Pseudomonas putida queE (7-carboxy-7-deazaguanine synthase)

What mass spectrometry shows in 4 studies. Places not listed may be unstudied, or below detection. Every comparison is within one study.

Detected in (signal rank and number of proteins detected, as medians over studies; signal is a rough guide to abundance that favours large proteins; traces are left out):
cultured cells	#1200 of 2600 (3 studies, 1000 to 2100)

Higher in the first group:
Pseudomonas putida KT2440 engineered strain 2595 | 24 h vs 8 h in tubes | quantified only in tube 24 h (n=3)

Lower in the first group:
Pseudomonas putida KT2440 cells | 50 uM PQQ vs DMSO, start-phase culture | 2x (n=4)